At5g18500 (Probable receptor-like protein kinase At5g18500) in Arabidopsis thaliana

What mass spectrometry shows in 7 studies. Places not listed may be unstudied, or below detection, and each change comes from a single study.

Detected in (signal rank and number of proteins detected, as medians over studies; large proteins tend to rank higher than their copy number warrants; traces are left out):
- whole plant [no. 3600 of 10000 (1 study)]

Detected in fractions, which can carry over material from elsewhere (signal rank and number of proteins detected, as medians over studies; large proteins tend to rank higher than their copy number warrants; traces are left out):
- cultured cells, clathrin-coated vesicles [no. 550 of 3400 (1 study)]

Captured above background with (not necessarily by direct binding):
- anti-GFP pull-downs from leaves of adult Arabidopsis thaliana plants inoculated with Pseudomonas syringae pv. tomato DC3000 hrcC- | YFP-RH3 pull-down vs untransformed control, Pst DC3000 hrcC- inoculated | quantified only in RH3 hrcC- (n=3)
- anti-GFP pull-downs from leaves of adult Arabidopsis thaliana plants inoculated with Pseudomonas syringae pv. tomato DC3000 (HopZ1a) | YFP-RH3 pull-down vs untransformed control, Pst DC3000 (HopZ1a) inoculated | quantified only in RH3 HopZ1a (n=3)
- streptavidin pull-downs from roots of Arabidopsis thaliana seedlings fed biotin | CASP1-TurboID vs cytosolic TurboID | 27-fold (n=3)
- streptavidin pull-downs of biotinylated proteins from five-day-old Arabidopsis thaliana seedlings | TurboID-YFP-REM1.2 vs Col-0 without TurboID, both in 0.5 M sorbitol for 15 min | quantified only in REM1.2 sorbitol (n=3)
- miniTurbo proximity-labelling pull-downs from Arabidopsis thaliana seedlings | NRL5-miniTurbo pull-down vs promoter-only YFP-miniTurbo, both under low water potential | quantified only in NRL5 low water potential (n=4)

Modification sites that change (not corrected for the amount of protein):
- S50 phosphorylation (Q8LEB6): Arabidopsis thaliana suspension cell cultures | phosphate vs phosphate-starved | 4.5-fold higher (n=4)
- S50 phosphorylation (Q8LEB6): Arabidopsis thaliana suspension cell cultures | phosphite vs phosphate-starved | 4.3-fold higher (n=3)
- S51 phosphorylation (Q8LEB6): Arabidopsis thaliana suspension cell cultures | phosphite vs phosphate-starved | 9.6-fold higher (n=3)
- S51 phosphorylation (Q8LEB6): Arabidopsis thaliana suspension cell cultures | phosphate vs phosphite | 4.6-fold lower (n=3)